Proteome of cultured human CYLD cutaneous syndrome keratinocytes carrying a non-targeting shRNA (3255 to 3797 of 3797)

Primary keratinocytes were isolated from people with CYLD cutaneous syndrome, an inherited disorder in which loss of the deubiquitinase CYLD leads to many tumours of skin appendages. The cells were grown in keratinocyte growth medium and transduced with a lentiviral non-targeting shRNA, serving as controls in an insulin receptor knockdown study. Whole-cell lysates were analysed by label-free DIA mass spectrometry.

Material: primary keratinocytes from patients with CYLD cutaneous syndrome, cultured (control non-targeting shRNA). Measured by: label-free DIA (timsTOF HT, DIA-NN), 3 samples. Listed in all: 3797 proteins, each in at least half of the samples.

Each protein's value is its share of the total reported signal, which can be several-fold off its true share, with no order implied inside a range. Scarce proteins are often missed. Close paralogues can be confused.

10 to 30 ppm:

| gene | description |
| --- | --- |
| AAAS | Aladin |
| AASS | Alpha-aminoadipic semialdehyde synthase, mitochondrial |
| AATF | Protein AATF |
| ABCB8 | Mitochondrial potassium channel ATP-binding subunit |
| ABHD10 | Palmitoyl-protein thioesterase ABHD10, mitochondrial |
| ACP1 | Low molecular weight phosphotyrosine protein phosphatase |
| ACSS1 | Acetyl-coenzyme A synthetase 2-like, mitochondrial |
| ACYP2 | Acylphosphatase-2 |
| ADAMTSL4 | ADAMTS-like protein 4 |
| AFG2A | ATPase family gene 2 protein homolog A |
| AGO3 | Protein argonaute-3 |
| AHCYL2 | Adenosylhomocysteinase 3 |
| AHDC1 | Transcription factor Gibbin |
| ALS2CL | ALS2 C-terminal-like protein |
| ANAPC1 | Anaphase-promoting complex subunit 1 |
| ANKS1A | Ankyrin repeat and SAM domain-containing protein 1A |
| APPL2 | DCC-interacting protein 13-beta |
| ARHGAP35 | Rho GTPase-activating protein 35 |
| ARID1A | AT-rich interactive domain-containing protein 1A |
| ARID2 | AT-rich interactive domain-containing protein 2 |
| ARIH2 | E3 ubiquitin-protein ligase ARIH2 |
| ARL6IP4 | ADP-ribosylation factor-like protein 6-interacting protein 4 |
| ARL6IP6 | ADP-ribosylation factor-like protein 6-interacting protein 6 |
| ATG4B | Cysteine protease ATG4B |
| ATG5 | Autophagy protein 5 |
| ATP2B3 | Plasma membrane calcium-transporting ATPase 3 |
| ATP6AP2 | Renin receptor |
| ATRX | Transcriptional regulator ATRX |
| BAG5 | BAG family molecular chaperone regulator 5 |
| BICC1 | Protein bicaudal C homolog 1 |
| BMP2K | BMP-2-inducible protein kinase |
| BTAF1 | TATA-binding protein-associated factor 172 |
| BUD23 | 18S rRNA (guanine-N(7))-methyltransferase |
| C1S | Complement C1s subcomponent |
| CADM4 | Cell adhesion molecule 4 |
| CAMSAP3 | Calmodulin-regulated spectrin-associated protein 3 |
| CASP8 | Caspase-8 |
| CCDC88A | Girdin |
| CCDC9 | Coiled-coil domain-containing protein 9 |
| CCZ1B/CCZ1 | Vacuolar fusion protein CCZ1 homolog B |
| CDC40 | Pre-mRNA-processing factor 17 |
| CDC42BPG | Serine/threonine-protein kinase MRCK gamma |
| CDCP1 | CUB domain-containing protein 1 |
| CDK4 | Cyclin-dependent kinase 4 |
| CDK6 | Cyclin-dependent kinase 6 |
| CDK9 | Cyclin-dependent kinase 9 |
| CDS2 | Phosphatidate cytidylyltransferase 2 |
| CEBPZ | CCAAT/enhancer-binding protein zeta |
| CEP131 | Centrosomal protein of 131 kDa |
| CFDP1 | Craniofacial development protein 1 |
| CGN | Cingulin |
| CHD1L | Chromodomain-helicase-DNA-binding protein 1-like |
| CHDH | Choline dehydrogenase, mitochondrial |
| CHP1 | Calcineurin B homologous protein 1 |
| CLSTN1 | Calsyntenin-1 |
| CMTR1 | Cap-specific mRNA (nucleoside-2'-O-)-methyltransferase 1 |
| COG4 | Conserved oligomeric Golgi complex subunit 4 |
| COL12A1 | Collagen alpha-1(XII) chain |
| COL14A1 | Collagen alpha-1(XIV) chain |
| COL16A1 | Collagen alpha-1(XVI) chain |
| COL4A1 | Collagen alpha-1(IV) chain |
| COL5A1 | Collagen alpha-1(V) chain |
| COPS7A | COP9 signalosome complex subunit 7a |
| COQ8B | Atypical kinase COQ8B, mitochondrial |
| CPQ | Carboxypeptidase Q |
| CTPS2 | CTP synthase 2 |
| CTR9 | RNA polymerase-associated protein CTR9 homolog |
| CXorf38 | Uncharacterized protein CXorf38 |
| CYBRD1 | Plasma membrane ascorbate-dependent reductase CYBRD1 |
| DDR1 | Epithelial discoidin domain-containing receptor 1 |
| DDX10 | Probable ATP-dependent RNA helicase DDX10 |
| DERA | Deoxyribose-phosphate aldolase |
| DGUOK | Deoxyguanosine kinase, mitochondrial |
| DHTKD1 | 2-oxoadipate dehydrogenase complex component E1 |
| DHX57 | Putative ATP-dependent RNA helicase DHX57 |
| DICER1 | Endoribonuclease Dicer |
| DIDO1 | Death-inducer obliterator 1 |
| DKK3 | Dickkopf-related protein 3 |
| DNAAF10 | Dynein axonemal assembly factor 10 |
| DNAAF5 | Dynein axonemal assembly factor 5 |
| DNAJA3 | DnaJ homolog subfamily A member 3, mitochondrial |
| DOCK9 | Dedicator of cytokinesis protein 9 |
| DPCD | Protein DPCD |
| DSG1 | Desmoglein-1 |
| DVL2 | Segment polarity protein dishevelled homolog DVL-2 |
| DYM | Dymeclin |
| DYNLRB2/DYNLRB1 | Dynein light chain roadblock-type 2 |
| EFL1 | Elongation factor-like GTPase 1 |
| EFNB1 | Ephrin-B1 |
| ELP2 | Elongator complex protein 2 |
| EPS15 | Epidermal growth factor receptor substrate 15 |
| ERCC2 | General transcription and DNA repair factor IIH helicase subunit XPD |
| ERCC3 | General transcription and DNA repair factor IIH helicase/translocase subunit XPB |
| EXOSC2 | Exosome complex component RRP4 |
| EXOSC9 | Exosome complex component RRP45 |
| FAR1 | Fatty acyl-CoA reductase 1 |
| FGD4 | FYVE, RhoGEF and PH domain-containing protein 4 |
| FLAD1 | FAD synthase |
| FLG2 | Filaggrin-2 |
| FNBP4 | Formin-binding protein 4 |
| FNDC3A | Fibronectin type-III domain-containing protein 3A |
| FNTA | Protein farnesyltransferase/geranylgeranyltransferase type-1 subunit alpha |
| FOCAD | Focadhesin |
| FRG1 | Protein FRG1 |
| FRY | Protein furry homolog |
| FRYL | Protein furry homolog-like |
| FTL | Ferritin light chain |
| FUCA1 | Tissue alpha-L-fucosidase |
| GALE | UDP-glucose 4-epimerase |
| GALK2 | N-acetylgalactosamine kinase |
| GCA | Grancalcin |
| GEMIN5 | Gem-associated protein 5 |
| GLA | Alpha-galactosidase A |
| GNA15 | Guanine nucleotide-binding protein subunit alpha-15 |
| GNAI1 | Guanine nucleotide-binding protein G(i) subunit alpha-1 |
| GOLGA5 | Golgin subfamily A member 5 |
| GOLGA7 | Golgin subfamily A member 7 |
| GPR89A/GPR89B | Golgi pH regulator A |
| GRAMD1A | Protein Aster-A |
| GSPT2 | Eukaryotic peptide chain release factor GTP-binding subunit ERF3B |
| GSTT1 | Glutathione S-transferase theta-1 |
| GTF3C5 | General transcription factor 3C polypeptide 5 |
| GUSB | Beta-glucuronidase |
| HEATR5B | HEAT repeat-containing protein 5B |
| HELZ | Probable helicase with zinc finger domain |
| HIGD1A | HIG1 domain family member 1A, mitochondrial |
| HK2 | Hexokinase-2 |
| HLA-E | HLA class I histocompatibility antigen, alpha chain E |
| HMCES | Abasic site processing protein HMCES |
| HSPG2 | Basement membrane-specific heparan sulfate proteoglycan core protein |
| HTRA1 | Serine protease HTRA1 |
| HTT | Huntingtin |
| IFT27 | Intraflagellar transport protein 27 homolog |
| IKBKB | Inhibitor of nuclear factor kappa-B kinase subunit beta |
| IMP3 | U3 small nucleolar ribonucleoprotein protein IMP3 |
| INTS13 | Integrator complex subunit 13 |
| INTS3 | Integrator complex subunit 3 |
| ITGA5 | Integrin alpha-5 |
| ITSN2 | Intersectin-2 |
| JPT1 | Jupiter microtubule associated homolog 1 |
| KIAA1671 | Uncharacterized protein KIAA1671 |
| KIF13A | Kinesin-like protein KIF13A |
| KIF21A | Kinesin-like protein KIF21A |
| KIRREL1 | Kin of IRRE-like protein 1 |
| KLHL42 | Kelch-like protein 42 |
| L1RE1 | LINE-1 retrotransposable element ORF1 protein |
| LAMA5 | Laminin subunit alpha-5 |
| LAMB1 | Laminin subunit beta-1 |
| LAMC1 | Laminin subunit gamma-1 |
| LARP4B | La-related protein 4B |
| LARP7 | La-related protein 7 |
| LCMT1 | Leucine carboxyl methyltransferase 1 |
| LDAH | Lipid droplet-associated hydrolase |
| LMBRD2 | G-protein coupled receptor-associated protein LMBRD2 |
| LPGAT1 | Acyl-CoA:lysophosphatidylglycerol acyltransferase 1 |
| LRRC8A | Volume-regulated anion channel subunit LRRC8A |
| M6PR | Cation-dependent mannose-6-phosphate receptor |
| MAGED1 | Melanoma-associated antigen D1 |
| MAN1A2 | Mannosyl-oligosaccharide 1,2-alpha-mannosidase IB |
| MANBA | Beta-mannosidase |
| MAPK8 | Mitogen-activated protein kinase 8 |
| MAST4 | Microtubule-associated serine/threonine-protein kinase 4 |
| METTL1 | tRNA (guanine-N(7)-)-methyltransferase |
| METTL2B | tRNA N(3)-cytidine methyltransferase METTL2B |
| MFSD10 | Major facilitator superfamily domain-containing protein 10 |
| MGAT1 | Alpha-1,3-mannosyl-glycoprotein 2-beta-N-acetylglucosaminyltransferase |
| MGAT2 | Alpha-1,6-mannosyl-glycoprotein 2-beta-N-acetylglucosaminyltransferase |
| MICAL3 | [F-actin]-monooxygenase MICAL3 |
| MICU1 | Calcium uptake protein 1, mitochondrial |
| MINPP1 | Multiple inositol polyphosphate phosphatase 1 |
| MIOS | GATOR2 complex protein MIOS |
| MLH1 | DNA mismatch repair protein Mlh1 |
| MON2 | Protein MON2 homolog |
| MORC3 | MORC family CW-type zinc finger protein 3 |
| MPP7 | MAGUK p55 subfamily member 7 |
| MRM3 | rRNA methyltransferase 3, mitochondrial |
| MRPL1 | Large ribosomal subunit protein uL1m |
| MRPL18 | Large ribosomal subunit protein uL18m |
| MRPL53 | Large ribosomal subunit protein mL53 |
| MRPL9 | Large ribosomal subunit protein bL9m |
| MRPS6 | Small ribosomal subunit protein bS6m |
| MSH6 | DNA mismatch repair protein Msh6 |
| MT-ND5 | NADH-ubiquinone oxidoreductase chain 5 |
| MTCL1 | Microtubule cross-linking factor 1 |
| MTMR3 | Phosphatidylinositol-3,5-bisphosphate 3-phosphatase MTMR3 |
| MTUS1 | Microtubule-associated tumor suppressor 1 |
| MXRA5 | Matrix-remodeling-associated protein 5 |
| NAA25 | N-alpha-acetyltransferase 25, NatB auxiliary subunit |
| NAV2 | Neuron navigator 2 |
| NCAPH | Condensin complex subunit 2 |
| NCOR1 | Nuclear receptor corepressor 1 |
| NDUFB7 | NADH dehydrogenase [ubiquinone] 1 beta subcomplex subunit 7 |
| NECTIN2 | Nectin-2 |
| NELFA | Negative elongation factor A |
| NES | Nestin |
| NHP2 | H/ACA ribonucleoprotein complex subunit 2 |
| NKIRAS2 | NF-kappa-B inhibitor-interacting Ras-like protein 2 |
| NOL11 | Nucleolar protein 11 |
| NOM1 | Nucleolar MIF4G domain-containing protein 1 |
| NOP9 | Nucleolar protein 9 |
| NPEPL1 | Probable aminopeptidase NPEPL1 |
| NPTN | Neuroplastin |
| NT5C | 5'(3')-deoxyribonucleotidase, cytosolic type |
| NTAN1 | Protein N-terminal asparagine amidohydrolase |
| NUCB2 | Nucleobindin-2 |
| NUDCD1 | NudC domain-containing protein 1 |
| NUDT14 | Uridine diphosphate glucose pyrophosphatase NUDT14 |
| OBSL1 | Obscurin-like protein 1 |
| ODR4 | Protein odr-4 homolog |
| ORMDL3 | ORM1-like protein 3 |
| OSBPL10 | Oxysterol-binding protein-related protein 10 |
| OSBPL1A | Oxysterol-binding protein-related protein 1 |
| OSBPL8 | Oxysterol-binding protein-related protein 8 |
| OSBPL9 | Oxysterol-binding protein-related protein 9 |
| OSTF1 | Osteoclast-stimulating factor 1 |
| PAK4 | Serine/threonine-protein kinase PAK 4 |
| PAM | Peptidyl-glycine alpha-amidating monooxygenase |
| PANK2 | Pantothenate kinase 2, mitochondrial |
| PAPOLA | Poly(A) polymerase alpha |
| PARP12 | Protein mono-ADP-ribosyltransferase PARP12 |
| PATJ | InaD-like protein |
| PBRM1 | Protein polybromo-1 |
| PCYOX1L | Prenylcysteine oxidase 1-like |
| PDXDC1 | Pyridoxal-dependent decarboxylase domain-containing protein 1 |
| PDXP | Chronophin |
| PHACTR4 | Phosphatase and actin regulator 4 |
| PHF14 | PHD finger protein 14 |
| PIEZO1 | Piezo-type mechanosensitive ion channel component 1 |
| PIK3C3 | Phosphatidylinositol 3-kinase catalytic subunit type 3 |
| PIK3R4 | Phosphoinositide 3-kinase regulatory subunit 4 |
| PIP4K2B | Phosphatidylinositol 5-phosphate 4-kinase type-2 beta |
| PIP4P1 | Type 1 phosphatidylinositol 4,5-bisphosphate 4-phosphatase |
| PISD | Phosphatidylserine decarboxylase proenzyme, mitochondrial |
| PLEKHG3 | Pleckstrin homology domain-containing family G member 3 |
| PLS1 | Plastin-1 |
| PNPLA4 | Patatin-like phospholipase domain-containing protein 4 |
| PPAT | Amidophosphoribosyltransferase |
| PPP4R3A | Serine/threonine-protein phosphatase 4 regulatory subunit 3A |
| PRRC2B | Protein PRRC2B |
| PRXL2A | Peroxiredoxin-like 2A |
| PTDSS1 | Phosphatidylserine synthase 1 |
| PUS1 | Pseudouridylate synthase 1 homolog |
| PWP2 | Periodic tryptophan protein 2 homolog |
| PYCARD | Apoptosis-associated speck-like protein containing a CARD |
| RAB22A | Ras-related protein Rab-22A |
| RABGGTA | Geranylgeranyl transferase type-2 subunit alpha |
| RABGGTB | Geranylgeranyl transferase type-2 subunit beta |
| RAD21 | Double-strand-break repair protein rad21 homolog |
| RASA1 | Ras GTPase-activating protein 1 |
| RBBP6 | E3 ubiquitin-protein ligase RBBP6 |
| RBM15 | RNA-binding protein 15 |
| RBM19 | Probable RNA-binding protein 19 |
| RBM5 | RNA-binding protein 5 |
| RCL1 | RNA 3'-terminal phosphate cyclase-like protein |
| RELCH | RAB11-binding protein RELCH |
| RFC2 | Replication factor C subunit 2 |
| RINT1 | RAD50-interacting protein 1 |
| RIOK2 | Serine/threonine-protein kinase RIO2 |
| RND3 | Rho-related GTP-binding protein RhoE |
| RNF123 | E3 ubiquitin-protein ligase RNF123 |
| RNF170 | E3 ubiquitin-protein ligase RNF170 |
| RNF20 | E3 ubiquitin-protein ligase BRE1A |
| RNF214 | RING finger protein 214 |
| RPAP3 | RNA polymerase II-associated protein 3 |
| RPS6KA4 | Ribosomal protein S6 kinase alpha-4 |
| RTF1 | RNA polymerase-associated protein RTF1 homolog |
| S100A16 | Protein S100-A16 |
| SAR1B | Small COPII coat GTPase SAR1B |
| SCAF8 | SR-related and CTD-associated factor 8 |
| SCARB1 | Scavenger receptor class B member 1 |
| SCRN3 | Secernin-3 |
| SETMAR | Histone-lysine N-methyltransferase SETMAR |
| SH3PXD2B | SH3 and PX domain-containing protein 2B |
| SIDT2 | SID1 transmembrane family member 2 |
| SIRT5 | NAD-dependent protein deacylase sirtuin-5, mitochondrial |
| SLC27A3 | Long-chain fatty acid transport protein 3 |
| SLC29A1 | Equilibrative nucleoside transporter 1 |
| SLC33A1 | Acetyl-coenzyme A transporter 1 |
| SLC38A2 | Sodium-coupled neutral amino acid symporter 2 |
| SLC7A1 | High affinity cationic amino acid transporter 1 |
| SMAD4 | Mothers against decapentaplegic homolog 4 |
| SMARCB1 | SWI/SNF-related matrix-associated actin-dependent regulator of chromatin subfamily B member 1 |
| SMC4 | Structural maintenance of chromosomes protein 4 |
| SMCHD1 | Structural maintenance of chromosomes flexible hinge domain-containing protein 1 |
| SMG9 | Nonsense-mediated mRNA decay factor SMG9 |
| SMPD1 | Sphingomyelin phosphodiesterase |
| SMYD5 | Protein-lysine N-trimethyltransferase SMYD5 |
| SNX17 | Sorting nexin-17 |
| SORBS1 | Sorbin and SH3 domain-containing protein 1 |
| SPAG7 | Sperm-associated antigen 7 |
| SPHK1 | Sphingosine kinase 1 |
| SPRYD4 | SPRY domain-containing protein 4 |
| SPRYD7 | SPRY domain-containing protein 7 |
| SPTBN2 | Spectrin beta chain, non-erythrocytic 2 |
| SPTLC2 | Serine palmitoyltransferase 2 |
| SREK1 | Splicing regulatory glutamine/lysine-rich protein 1 |
| ST14 | Suppressor of tumorigenicity 14 protein |
| STAM2 | Signal transducing adapter molecule 2 |
| STARD10 | START domain-containing protein 10 |
| STAT5B | Signal transducer and activator of transcription 5B |
| SUGP2 | SURP and G-patch domain-containing protein 2 |
| SUPT4H1 | Transcription elongation factor SPT4 |
| SUPV3L1 | ATP-dependent RNA helicase SUPV3L1, mitochondrial |
| SURF1 | Surfeit locus protein 1 |
| SYNJ2BP | Synaptojanin-2-binding protein |
| SYNPO | Synaptopodin |
| TAB1 | TGF-beta-activated kinase 1 and MAP3K7-binding protein 1 |
| TACC2 | Transforming acidic coiled-coil-containing protein 2 |
| TAOK2 | Serine/threonine-protein kinase TAO2 |
| TCEAL4 | Transcription elongation factor A protein-like 4 |
| TCF20 | Transcription factor 20 |
| TCIRG1 | V-type proton ATPase 116 kDa subunit a 3 |
| TFCP2 | Alpha-globin transcription factor CP2 |
| THOC2 | THO complex subunit 2 |
| THYN1 | Thymocyte nuclear protein 1 |
| TIMM21 | Mitochondrial import inner membrane translocase subunit Tim21 |
| TM9SF1 | Transmembrane 9 superfamily member 1 |
| TMEM106B | Transmembrane protein 106B |
| TMEM11 | Transmembrane protein 11, mitochondrial |
| TMEM230 | Transmembrane protein 230 |
| TMT1A | Thiol S-methyltransferase TMT1A |
| TOM1L2 | TOM1-like protein 2 |
| TOR1AIP2 | Torsin-1A-interacting protein 2 |
| TOX4 | TOX high mobility group box family member 4 |
| TPMT | Thiopurine S-methyltransferase |
| TRADD | Tumor necrosis factor receptor type 1-associated DEATH domain protein |
| TRAF2 | TNF receptor-associated factor 2 |
| TRIM26 | Tripartite motif-containing protein 26 |
| TRIM32 | E3 ubiquitin-protein ligase TRIM32 |
| TRIM33 | E3 ubiquitin-protein ligase TRIM33 |
| TSSC4 | U5 small nuclear ribonucleoprotein TSSC4 |
| TUBGCP3 | Gamma-tubulin complex component 3 |
| TUBGCP6 | Gamma-tubulin complex component 6 |
| UBA7 | Ubiquitin-like modifier-activating enzyme 7 |
| UBAC2 | Ubiquitin-associated domain-containing protein 2 |
| UBFD1 | Ubiquitin domain-containing protein UBFD1 |
| UBP1 | Upstream-binding protein 1 |
| UBR1 | E3 ubiquitin-protein ligase UBR1 |
| UBR3 | E3 ubiquitin-protein ligase UBR3 |
| UBR5 | E3 ubiquitin-protein ligase UBR5 |
| UQCRB | Cytochrome b-c1 complex subunit 7 |
| URB1 | Nucleolar pre-ribosomal-associated protein 1 |
| URI1 | Unconventional prefoldin RPB5 interactor 1 |
| USP19 | Ubiquitin carboxyl-terminal hydrolase 19 |
| USP24 | Ubiquitin carboxyl-terminal hydrolase 24 |
| UTP20 | Small subunit processome component 20 homolog |
| UTP6 | U3 small nucleolar RNA-associated protein 6 homolog |
| VPS25 | Vacuolar protein-sorting-associated protein 25 |
| VPS33B | Vacuolar protein sorting-associated protein 33B |
| VPS50 | Syndetin |
| VPS51 | Vacuolar protein sorting-associated protein 51 homolog |
| VWA8 | von Willebrand factor A domain-containing protein 8 |
| WASH3P/WASH2P | Putative WAS protein family homolog 3 |
| WASH6P | WAS protein family homolog 6 |
| WDR13 | WD repeat-containing protein 13 |
| WDR47 | WD repeat-containing protein 47 |
| XRCC4 | DNA repair protein XRCC4 |
| XRN1 | 5'-3' exoribonuclease 1 |
| YKT6 | Synaptobrevin homolog YKT6 |
| YTHDC2 | 3'-5' RNA helicase YTHDC2 |
| ZCCHC8 | Zinc finger CCHC domain-containing protein 8 |
| ZMYM3 | Zinc finger MYM-type protein 3 |
| ZNF24 | Zinc finger protein 24 |
| ZNF598 | E3 ubiquitin-protein ligase ZNF598 |

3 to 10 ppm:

| gene | protein name |
| --- | --- |
| ABCB10 | ATP-binding cassette sub-family B member 10, mitochondrial |
| ADARB1 | Double-stranded RNA-specific editase 1 |
| ADISSP | Adipose-secreted signaling protein |
| AFG2B | ATPase family gene 2 protein homolog B |
| AGAP3 | Arf-GAP with GTPase, ANK repeat and PH domain-containing protein 3 |
| AKAP9 | A-kinase anchor protein 9 |
| AMZ2 | Archaemetzincin-2 |
| ANAPC7 | Anaphase-promoting complex subunit 7 |
| APTX | Aprataxin |
| ARHGAP23 | Rho GTPase-activating protein 23 |
| ARHGAP29 | Rho GTPase-activating protein 29 |
| ARHGEF12 | Rho guanine nucleotide exchange factor 12 |
| ATL1 | Atlastin-1 |
| BOD1L1 | Biorientation of chromosomes in cell division protein 1-like 1 |
| BRCC3 | Lys-63-specific deubiquitinase BRCC36 |
| C19orf47 | Uncharacterized protein C19orf47 |
| C1orf198 | Uncharacterized protein C1orf198 |
| CACTIN | Splicing factor Cactin |
| CASKIN2 | Caskin-2 |
| CD74 | HLA class II histocompatibility antigen gamma chain |
| CDC42BPA | Serine/threonine-protein kinase MRCK alpha |
| CDH2 | Cadherin-2 |
| CETN2 | Centrin-2 |
| CHAMP1 | Chromosome alignment-maintaining phosphoprotein 1 |
| CHD2 | Chromodomain-helicase-DNA-binding protein 2 |
| CHD8 | Chromodomain-helicase-DNA-binding protein 8 |
| CHMP7 | Charged multivesicular body protein 7 |
| CIC | Protein capicua homolog |
| CLP1 | Polyribonucleotide 5'-hydroxyl-kinase Clp1 |
| CNOT10 | CCR4-NOT transcription complex subunit 10 |
| COG6 | Conserved oligomeric Golgi complex subunit 6 |
| COMMD3 | COMM domain-containing protein 3 |
| COX5B | Cytochrome c oxidase subunit 5B, mitochondrial |
| CPS1 | Carbamoyl-phosphate synthase [ammonia], mitochondrial |
| CPSF2 | Cleavage and polyadenylation specificity factor subunit 2 |
| CUX1 | Protein CASP |
| CYP20A1 | Cytochrome P450 20A1 |
| DDX39A | ATP-dependent RNA helicase DDX39A |
| DDX41 | Probable ATP-dependent RNA helicase DDX41 |
| DENND4C | DENN domain-containing protein 4C |
| DHRSX | Polyprenol dehydrogenase |
| DNAJC16 | DnaJ homolog subfamily C member 16 |
| DOCK1 | Dedicator of cytokinesis protein 1 |
| DSC1 | Desmocollin-1 |
| DUS2 | tRNA-dihydrouridine(20) synthase [NAD(P)+]-like |
| ELMO3 | Engulfment and cell motility protein 3 |
| ELP4 | Elongator complex protein 4 |
| EPHB3 | Ephrin type-B receptor 3 |
| EPN2 | Epsin-2 |
| EXOSC7 | Exosome complex component RRP42 |
| FAM169A | Soluble lamin-associated protein of 75 kDa |
| FCHO2 | F-BAR domain only protein 2 |
| FHOD3 | FH1/FH2 domain-containing protein 3 |
| FIS1 | Mitochondrial fission 1 protein |
| FOXO3 | Forkhead box protein O3 |
| FSTL1 | Follistatin-related protein 1 |
| GOLIM4 | Golgi integral membrane protein 4 |
| GPC1 | Glypican-1 |
| GSTM3 | Glutathione S-transferase Mu 3 |
| GTF3C1 | General transcription factor 3C polypeptide 1 |
| HDGFL3 | Hepatoma-derived growth factor-related protein 3 |
| HEATR3 | HEAT repeat-containing protein 3 |
| HIF1AN | Hypoxia-inducible factor 1-alpha inhibitor |
| IPO13 | Importin-13 |
| IPO8 | Importin-8 |
| ISCU | Iron-sulfur cluster assembly enzyme ISCU |
| KCTD5 | BTB/POZ domain-containing protein KCTD5 |
| KEAP1 | Kelch-like ECH-associated protein 1 |
| KIFAP3 | Kinesin-associated protein 3 |
| L1CAM | Neural cell adhesion molecule L1 |
| LEO1 | RNA polymerase-associated protein LEO1 |
| LRRC8E | Volume-regulated anion channel subunit LRRC8E |
| LTN1 | E3 ubiquitin-protein ligase listerin |
| LYAR | Cell growth-regulating nucleolar protein |
| LYRM4 | LYR motif-containing protein 4 |
| LYZ | Lysozyme C |
| MAEA | E3 ubiquitin-protein transferase MAEA |
| MAP3K4 | Mitogen-activated protein kinase kinase kinase 4 |
| MAP4K3 | Mitogen-activated protein kinase kinase kinase kinase 3 |
| MARK3 | MAP/microtubule affinity-regulating kinase 3 |
| MBD2 | Methyl-CpG-binding domain protein 2 |
| MBP | Myelin basic protein |
| MDC1 | Mediator of DNA damage checkpoint protein 1 |
| MED17 | Mediator of RNA polymerase II transcription subunit 17 |
| MISP | Mitotic interactor and substrate of PLK1 |
| MOCS3 | Adenylyltransferase and sulfurtransferase MOCS3 |
| NBN | Nibrin |
| NCAPD2 | Condensin complex subunit 1 |
| NDST1 | Bifunctional heparan sulfate N-deacetylase/N-sulfotransferase 1 |
| NDUFA1 | NADH dehydrogenase [ubiquinone] 1 alpha subcomplex subunit 1 |
| NDUFAF3 | NADH dehydrogenase [ubiquinone] 1 alpha subcomplex assembly factor 3 |
| NDUFS8 | NADH dehydrogenase [ubiquinone] iron-sulfur protein 8, mitochondrial |
| NF2 | Merlin |
| NIBAN1 | Protein Niban 1 |
| NOC4L | Nucleolar complex protein 4 homolog |
| NUDT1 | Oxidized purine nucleoside triphosphate hydrolase |
| NUP43 | Nucleoporin Nup43 |
| PCM1 | Pericentriolar material 1 protein |
| PDPK1 | 3-phosphoinositide-dependent protein kinase 1 |
| PDS5A | Sister chromatid cohesion protein PDS5 homolog A |
| PDZRN3 | E3 ubiquitin-protein ligase PDZRN3 |
| PEAK1 | Inactive tyrosine-protein kinase PEAK1 |
| PHIP | PH-interacting protein |
| PHKG2 | Phosphorylase b kinase gamma catalytic chain, liver/testis isoform |
| PIK3C2A | Phosphatidylinositol 4-phosphate 3-kinase C2 domain-containing subunit alpha |
| POLD2 | DNA polymerase delta subunit 2 |
| POLR1G | DNA-directed RNA polymerase I subunit RPA34 |
| PPP2R1B | Serine/threonine-protein phosphatase 2A 65 kDa regulatory subunit A beta isoform |
| PRMT3 | Protein arginine N-methyltransferase 3 |
| PRUNE2 | Protein prune homolog 2 |
| PTGR2 | Prostaglandin reductase 2 |
| PTPMT1 | Phosphatidylglycerophosphatase and protein-tyrosine phosphatase 1 |
| PTPN9 | Tyrosine-protein phosphatase non-receptor type 9 |
| PVR | Poliovirus receptor |
| PXK | PX domain-containing protein kinase-like protein |
| RASAL2 | Ras GTPase-activating protein nGAP |
| RBM15B | Putative RNA-binding protein 15B |
| REEP2 | Receptor expression-enhancing protein 2 |
| REPS2 | RalBP1-associated Eps domain-containing protein 2 |
| RFC1 | Replication factor C subunit 1 |
| RFC3 | Replication factor C subunit 3 |
| RNF31 | E3 ubiquitin-protein ligase RNF31 |
| RPP30 | Ribonuclease P protein subunit p30 |
| RPTOR | Regulatory-associated protein of mTOR |
| RRP7A | Ribosomal RNA-processing protein 7 homolog A |
| RRP8 | Ribosomal RNA-processing protein 8 |
| SDR39U1 | Epimerase family protein SDR39U1 |
| SEMA3C | Semaphorin-3C |
| SH3D19 | SH3 domain-containing protein 19 |
| SHFL | Shiftless antiviral inhibitor of ribosomal frameshifting protein |
| SLC12A9 | Solute carrier family 12 member 9 |
| SLC15A4 | Solute carrier family 15 member 4 |
| SLC30A1 | Proton-coupled zinc antiporter SLC30A1 |
| SNCG | Gamma-synuclein |
| SNX7 | Sorting nexin-7 |
| SP3 | Transcription factor Sp3 |
| SPART | Spartin |
| SPATS2 | Spermatogenesis-associated serine-rich protein 2 |
| SPG7 | Mitochondrial inner membrane m-AAA protease component paraplegin |
| SRBD1 | S1 RNA-binding domain-containing protein 1 |
| SRGAP1 | SLIT-ROBO Rho GTPase-activating protein 1 |
| SRP19 | Signal recognition particle 19 kDa protein |
| SRR | Serine racemase |
| STARD5 | StAR-related lipid transfer protein 5 |
| STK11IP | Serine/threonine-protein kinase 11-interacting protein |
| STX16 | Syntaxin-16 |
| STX3 | Syntaxin-3 |
| SULF2 | Extracellular sulfatase Sulf-2 |
| SYNRG | Synergin gamma |
| TCF25 | Ribosome quality control complex subunit TCF25 |
| TGFBRAP1 | Transforming growth factor-beta receptor-associated protein 1 |
| THNSL1 | Threonine synthase-like 1 |
| THOC6 | THO complex subunit 6 |
| TINAGL1 | Tubulointerstitial nephritis antigen-like |
| TNK1 | Non-receptor tyrosine-protein kinase TNK1 |
| TNRC6B | Trinucleotide repeat-containing gene 6B protein |
| TRIM38 | E3 ubiquitin-protein ligase TRIM38 |
| TRIP13 | Pachytene checkpoint protein 2 homolog |
| TRMT1L | tRNA (guanine(27)-N(2))-dimethyltransferase |
| TRPM4 | Transient receptor potential cation channel subfamily M member 4 |
| TRPS1 | Zinc finger transcription factor Trps1 |
| TTI1 | TELO2-interacting protein 1 homolog |
| TTYH3 | Protein tweety homolog 3 |
| UBQLN2 | Ubiquilin-2 |
| UPF2 | Regulator of nonsense transcripts 2 |
| UQCR10 | Cytochrome b-c1 complex subunit 9 |
| USP31 | Ubiquitin carboxyl-terminal hydrolase 31 |
| USP43 | Ubiquitin carboxyl-terminal hydrolase 43 |
| VRK2 | Serine/threonine-protein kinase VRK2 |
| WDR33 | pre-mRNA 3' end processing protein WDR33 |
| WDR7 | WD repeat-containing protein 7 |
| WDR74 | WD repeat-containing protein 74 |
| WIZ | Protein Wiz |
| XIAP | E3 ubiquitin-protein ligase XIAP |
| XPC | DNA repair protein complementing XP-C cells |
| ZBTB4 | Zinc finger and BTB domain-containing protein 4 |
| ZC3H7B | Zinc finger CCCH domain-containing protein 7B |
| ZNF22 | Zinc finger protein 22 |

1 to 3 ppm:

| gene | description |
| --- | --- |
| STAG1 | Cohesin subunit SA-1 |